# At3g01980, NAD(P)-binding Rossmann-fold superfamily protein in Arabidopsis thaliana

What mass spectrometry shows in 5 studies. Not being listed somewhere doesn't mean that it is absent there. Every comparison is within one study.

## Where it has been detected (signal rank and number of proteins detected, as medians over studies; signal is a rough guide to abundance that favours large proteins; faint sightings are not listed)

root; rank 2700 of 4800 (1 study)
whole plant; rank 3800 of 7700 (2 studies, 2100 to 5500)
seedling; rank 4100 of 6100 (2 studies, 3900 to 4200)

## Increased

carbon starvation vs control with carbon [Arabidopsis thaliana Col-0 plants]: 1.6× (n=4)
carbon starvation vs control with carbon, in atg5 knockout [Arabidopsis thaliana plants]: 2.4× (n=4)
carbon starvation vs control with carbon, in atg7 knockout [Arabidopsis thaliana plants]: 1.8× (n=4)